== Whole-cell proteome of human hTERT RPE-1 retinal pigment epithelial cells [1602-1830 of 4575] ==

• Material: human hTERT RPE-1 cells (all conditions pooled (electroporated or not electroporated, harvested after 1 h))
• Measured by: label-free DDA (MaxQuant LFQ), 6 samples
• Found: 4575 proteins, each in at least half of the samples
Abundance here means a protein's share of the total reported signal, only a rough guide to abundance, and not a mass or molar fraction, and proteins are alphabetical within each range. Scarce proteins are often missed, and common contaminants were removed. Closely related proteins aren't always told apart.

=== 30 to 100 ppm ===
• ABCF1, ATP-binding cassette sub-family F member 1
• ABHD14B, Putative protein-lysine deacylase ABHD14B
• ACSL3, Fatty acid CoA ligase Acsl3
• ACTR10, Actin-related protein 10
• AGFG1, Arf-GAP domain and FG repeat-containing protein 1
• AIFM1, Apoptosis-inducing factor 1, mitochondrial
• ANKLE2, Ankyrin repeat and LEM domain-containing protein 2
• AP1G1, AP-1 complex subunit gamma-1
• AP3B1, AP-3 complex subunit beta-1
• AP3S1, AP-3 complex subunit sigma-1
• ARF6, ADP-ribosylation factor 6
• ARPC5L, Actin-related protein 2/3 complex subunit 5-like protein
• ATP1B1, Sodium/potassium-transporting ATPase subunit beta-1
• ATXN2L, Ataxin-2-like protein
• BAX, Apoptosis regulator BAX
• BCAP29, B-cell receptor-associated protein 29
• BPNT1, 3'(2'),5'-bisphosphate nucleotidase 1
• C11orf68, UPF0696 protein C11orf68
• CD2AP, CD2-associated protein
• CD47, Leukocyte surface antigen CD47
• CDK5RAP3, CDK5 regulatory subunit-associated protein 3
• CENPF, Centromere protein F
• CHD4, Chromodomain-helicase-DNA-binding protein 4
• CLGN, Calmegin
• CLINT1, Clathrin interactor 1
• CLTB, Clathrin light chain B
• COPG2, Coatomer subunit gamma-2
• COPS5, COP9 signalosome complex subunit 5
• CORO7/PAM16, Coronin-7
• COX6B1, Cytochrome c oxidase subunit 6B1
• CPSF7, Cleavage and polyadenylation specificity factor subunit 7
• CRTAP, Cartilage-associated protein
• CSTF1, Cleavage stimulation factor subunit 1
• CSTF3, Cleavage stimulation factor subunit 3
• CTR9, RNA polymerase-associated protein CTR9 homolog
• CYC1, Cytochrome c1, heme protein, mitochondrial
• CYFIP1, Cytoplasmic FMR1-interacting protein 1
• DCTN3, Dynactin subunit 3
• DCTPP1, dCTP pyrophosphatase 1
• DDRGK1, DDRGK domain-containing protein 1
• DDX39A, ATP-dependent RNA helicase DDX39A
• DDX42, ATP-dependent RNA helicase DDX42
• DFFA, DNA fragmentation factor subunit alpha
• DGKA, Diacylglycerol kinase alpha
• DIABLO, Diablo IAP-binding mitochondrial protein
• DPP9, Dipeptidyl peptidase 9
• ECI1, Enoyl-CoA delta isomerase 1, mitochondrial
• EHD4, EH domain-containing protein 4
• ENSA, Alpha-endosulfine
• ERP44, Endoplasmic reticulum resident protein 44
• EXOC1, Exocyst complex component 1
• FAM114A1, Protein NOXP20
• FAM120A, Constitutive coactivator of PPAR-gamma-like protein 1
• FAM98B, Protein FAM98B
• FANCI, Fanconi anemia group I protein
• FDX1, Adrenodoxin, mitochondrial
• FHIP2A, FHF complex subunit HOOK interacting protein 2A
• FLOT1, Flotillin-1
• FNDC3B, Fibronectin type III domain-containing protein 3B
• FNTA, Protein farnesyltransferase/geranylgeranyltransferase type-1 subunit alpha
• FTO, Alpha-ketoglutarate-dependent dioxygenase FTO
• GBF1, Golgi-specific brefeldin A-resistance guanine nucleotide exchange factor 1
• GNS, N-acetylglucosamine-6-sulfatase
• GRB2, Growth factor receptor-bound protein 2
• GSS, Glutathione synthetase
• GTF2F2, General transcription factor IIF subunit 2
• HEXIM1, Protein HEXIM1
• HGH1, Protein HGH1 homolog
• HK2, Hexokinase-2
• HLA-B, HLA class I histocompatibility antigen, B alpha chain
• HMOX2, Heme oxygenase 2
• HSPBP1, Hsp70-binding protein 1
• HYPK, Huntingtin-interacting protein K
• IGF2R, Cation-independent mannose-6-phosphate receptor
• IPO8, Importin-8
• ITPR3, Inositol 1,4,5-trisphosphate-gated calcium channel ITPR3
• IVD, Isovaleryl-CoA dehydrogenase, mitochondrial
• KCMF1, E3 ubiquitin-protein ligase KCMF1
• KCNN4, Intermediate conductance calcium-activated potassium channel protein 4
• KIFBP, KIF-binding protein
• LONP1, Lon protease homolog, mitochondrial
• LRRC47, Leucine-rich repeat-containing protein 47
• LSM1, U6 snRNA-associated Sm-like protein LSm1
• LSM6, U6 snRNA-associated Sm-like protein LSm6
• LSM7, U6 snRNA-associated Sm-like protein LSm7
• LYAR, Cell growth-regulating nucleolar protein
• MAGOHB/MAGOH, Protein mago nashi homolog 2
• MAT2B, Methionine adenosyltransferase 2 subunit beta
• MCMBP, Mini-chromosome maintenance complex-binding protein
• MDC1, Mediator of DNA damage checkpoint protein 1
• METAP2, Methionine aminopeptidase 2
• MIX23, Protein MIX23
• MME, Neprilysin
• MMP14, Matrix metalloproteinase-14
• MPG, DNA-3-methyladenine glycosylase
• MRPS10, Small ribosomal subunit protein uS10m
• MSRA, Mitochondrial peptide methionine sulfoxide reductase
• MTHFD1L, Monofunctional C1-tetrahydrofolate synthase, mitochondrial
• MXRA7, Matrix-remodeling-associated protein 7
• MYBBP1A, Myb-binding protein 1A
• MYL9, Myosin regulatory light polypeptide 9
• NAV1, Neuron navigator 1
• NCLN, BOS complex subunit NCLN
• NDUFA13, NADH dehydrogenase [ubiquinone] 1 alpha subcomplex subunit 13
• NDUFA5, NADH dehydrogenase [ubiquinone] 1 alpha subcomplex subunit 5
• NDUFA6, NADH dehydrogenase [ubiquinone] 1 alpha subcomplex subunit 6
• NDUFAB1, Acyl carrier protein, mitochondrial
• NDUFB10, NADH dehydrogenase [ubiquinone] 1 beta subcomplex subunit 10
• NDUFS3, NADH dehydrogenase [ubiquinone] iron-sulfur protein 3, mitochondrial
• NDUFV2, NADH dehydrogenase [ubiquinone] flavoprotein 2, mitochondrial
• NENF, Neudesin
• NHERF2, Na(+)/H(+) exchange regulatory cofactor NHE-RF2
• NIPSNAP1, Protein NipSnap homolog 1
• NIT2, Omega-amidase NIT2
• NRDC, Nardilysin
• NSF, Vesicle-fusing ATPase
• NUDCD3, NudC domain-containing protein 3
• NUP133, Nuclear pore complex protein Nup133
• NUP43, Nucleoporin Nup43
• NUP50, Nuclear pore complex protein Nup50
• OCIAD1, OCIA domain-containing protein 1
• PBDC1, Protein PBDC1
• PCNP, PEST proteolytic signal-containing nuclear protein
• PDCD10, Programmed cell death protein 10
• PDCL3, Phosducin-like protein 3
• PDXK, Pyridoxal kinase
• PFDN4, Prefoldin subunit 4
• PFKL, ATP-dependent 6-phosphofructokinase, liver type
• PHF5A, PHD finger-like domain-containing protein 5A
• PIP4K2A, Phosphatidylinositol 5-phosphate 4-kinase type-2 alpha
• PITPNA, Phosphatidylinositol transfer protein alpha isoform
• PKN1, Serine/threonine-protein kinase N1
• PLAT, Tissue-type plasminogen activator
• PLCB3, 1-phosphatidylinositol 4,5-bisphosphate phosphodiesterase beta-3
• PLOD1, Procollagen-lysine,2-oxoglutarate 5-dioxygenase 1
• PPIL3, Peptidyl-prolyl cis-trans isomerase-like 3
• PPP2R5D, Serine/threonine-protein phosphatase 2A 56 kDa regulatory subunit delta isoform
• PPP3CA, Protein phosphatase 3 catalytic subunit alpha
• PPP5C, Serine/threonine-protein phosphatase 5
• PRKAG1, 5'-AMP-activated protein kinase subunit gamma-1
• PRRC2C, Protein PRRC2C
• PSMD5, 26S proteasome non-ATPase regulatory subunit 5
• PTPN11, Tyrosine-protein phosphatase non-receptor type 11
• PTPN12, Tyrosine-protein phosphatase non-receptor type 12
• PWP1, Periodic tryptophan protein 1 homolog
• PYCR1, Pyrroline-5-carboxylate reductase 1, mitochondrial
• PYCR2, Pyrroline-5-carboxylate reductase 2
• QKI, KH domain-containing RNA-binding protein QKI
• QTRT1, Queuine tRNA-ribosyltransferase catalytic subunit 1
• RAB18, Ras-related protein Rab-18
• RAB35, Ras-related protein Rab-35
• RAB3D, Ras-related protein Rab-3D
• RANBP3, Ran-binding protein 3
• RAVER1, Ribonucleoprotein PTB-binding 1
• RBM12, RNA-binding protein 12
• RBM12B, RNA-binding protein 12B
• RBM39, RNA-binding protein 39
• RBM4, RNA-binding protein 4
• RCC2, Protein RCC2
• RFC2, Replication factor C subunit 2
• RFC5, Replication factor C subunit 5
• RGS10, Regulator of G-protein signaling 10
• RHOG, Rho-related GTP-binding protein RhoG
• RIC8A, Chaperone Ric-8A
• RICTOR, Rapamycin-insensitive companion of mTOR
• RNPEP, Aminopeptidase B
• SCYL1, N-terminal kinase-like protein
• SDHB, Succinate dehydrogenase [ubiquinone] iron-sulfur subunit, mitochondrial
• SEC11A, Signal peptidase complex catalytic subunit SEC11A
• SEC14L2, SEC14-like protein 2
• SEPHS1, Selenide, water dikinase 1
• SEPTIN8, Septin-8
• SH3KBP1, SH3 domain-containing kinase-binding protein 1
• SLC20A1, Sodium-dependent phosphate transporter 1
• SLC7A5, Large neutral amino acids transporter small subunit 1
• SLK, STE20-like serine/threonine-protein kinase
• SMAD3, Mothers against decapentaplegic homolog 3
• SMU1, WD40 repeat-containing protein SMU1
• SNX12, Sorting nexin-12
• SPAG9, C-Jun-amino-terminal kinase-interacting protein 4
• SPARC, SPARC
• SPC25, Kinetochore protein Spc25
• SPCS3, Signal peptidase complex subunit 3
• SPR, Sepiapterin reductase
• SRSF10, Serine/arginine-rich splicing factor 10
• SSR3, Translocon-associated protein subunit gamma
• STAM, Signal transducing adapter molecule 1
• STEAP3, Metalloreductase STEAP3
• STK24, Serine/threonine-protein kinase 24
• STX5, Syntaxin-5
• STX7, Syntaxin-7
• SUMO1, Small ubiquitin-related modifier 1
• SYAP1, Synapse-associated protein 1
• TBCD, Tubulin-specific chaperone D
• TBRG4, FAST kinase domain-containing protein 4
• TCERG1, Transcription elongation regulator 1
• TES, Testin
• THOC6, THO complex subunit 6
• TIMM13, Mitochondrial import inner membrane translocase subunit Tim13
• TIMM44, Mitochondrial import inner membrane translocase subunit TIM44
• TIMM50, Mitochondrial import inner membrane translocase subunit TIM50
• TIMM9, Mitochondrial import inner membrane translocase subunit Tim9
• TIPRL, TIP41-like protein
• TMED4, Transmembrane emp24 domain-containing protein 4
• TOP2A, DNA topoisomerase 2-alpha
• TPP1, Tripeptidyl-peptidase 1
• TRAPPC3, Trafficking protein particle complex subunit 3
• TRAPPC8, Trafficking protein particle complex subunit 8
• TRIP6, Thyroid receptor-interacting protein 6
• TSC22D1, TSC22 domain family protein 1
• TXNDC9, Thioredoxin domain-containing protein 9
• UBASH3B, Ubiquitin-associated and SH3 domain-containing protein B
• UBQLN2, Ubiquilin-2
• UCHL5, Ubiquitin carboxyl-terminal hydrolase isozyme L5
• UFC1, Ubiquitin-fold modifier-conjugating enzyme 1
• UPF1, Regulator of nonsense transcripts 1
• UQCRB, Cytochrome b-c1 complex subunit 7
• USP9X, Ubiquitin carboxyl-terminal hydrolase 9X
• UTP20, Small subunit processome component 20 homolog
• VPS4A, Vacuolar protein sorting-associated protein 4A
• VPS52, Vacuolar protein sorting-associated protein 52 homolog
• VTA1, Vacuolar protein sorting-associated protein VTA1 homolog
• WDFY1, WD repeat and FYVE domain-containing protein 1
• WDR77, Methylosome protein WDR77
• XPO7, Exportin-7
• XRN2, 5'-3' exoribonuclease 2
• YKT6, Synaptobrevin homolog YKT6
• ZC3H4, Zinc finger CCCH domain-containing protein 4
• ZC3HAV1, Zinc finger CCCH-type antiviral protein 1